# Mrps25 Small ribosomal subunit protein mS25, Rattus norvegicus

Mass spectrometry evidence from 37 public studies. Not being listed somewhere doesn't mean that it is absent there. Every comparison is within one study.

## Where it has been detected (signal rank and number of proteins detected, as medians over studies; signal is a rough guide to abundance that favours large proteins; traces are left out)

- kidney tubules  #1000 of 5900 (1 study)
- glomerulus  #1400 of 6200 (1 study)
- heart ventricle  #1000 of 2100 (1 study)
- atrial cardiomyocytes  #1600 of 4400 (1 study)
- right ventricle  #1700 of 5300 (1 study)
- left ventricle  #1800 of 5400 (1 study)
- INS-1 832/13 cells  #1500 of 3200 (1 study)
- right atrium  #2100 of 5700 (1 study)
- INS-1E cells  #2800 of 10000 (1 study)
- left atrium  #2100 of 5600 (1 study)
- cerebral cortex  #2000 of 3900 (1 study)
- spinal cord  #2600 of 6200 (3 studies, 1100 to 3500)
- kidney  #2800 of 7300 (3 studies, 2600 to 3000)
- primitive heart tube  #2800 of 7100 (1 study)
- cardiomyocytes  #2100 of 4000 (3 studies, 630 to 3500)
- heart  #2300 of 4600 (5 studies, 1900 to 2500)
- heart primordium  #3000 of 7200 (1 study)
- liver  #2400 of 4600 (3 studies, 850 to 2900)
- bone marrow mesenchymal stromal cells  #3200 of 7300 (1 study)
- INS-1 cells  #2800 of 5000 (1 study)
- RCS cells  #2300 of 3400 (1 study)
- neurointermediate lobe of pituitary  #3500 of 7300 (2 studies, 3200 to 3700)
- cultured neuronal cells  #3300 of 6300 (1 study)
- brain  #3300 of 6100 (2 studies, 2500 to 4100)
- heart left ventricle  #2700 of 3900 (1 study)
- NR8383 cells  #3600 of 6000 (1 study)
- hippocampus  #4200 of 8000 (3 studies, 3200 to 4700)
- frontal cortex  #3300 of 4800 (1 study)

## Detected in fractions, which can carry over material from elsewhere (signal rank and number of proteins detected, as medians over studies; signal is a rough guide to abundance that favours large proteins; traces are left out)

- INS-1E cells, membranes  #1300 of 9300 (1 study)

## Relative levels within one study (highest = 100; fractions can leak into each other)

- fractions of INS-1E cells: membranes 100, whole 37, nucleus 33

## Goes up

- 7-day myotubes vs undifferentiated myoblasts [membrane-enriched fraction of rat L6 myoblast cell line differentiated into myotubes]: 1.4× (n=3)
- Torin1 vs untreated, Tex264 knockout [rat RCS chondrosarcoma cells]: 1.6× (n=4)

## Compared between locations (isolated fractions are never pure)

- membrane fraction vs total lysate [Rattus norvegicus INS-1E cells]: 2.2× higher (n=3)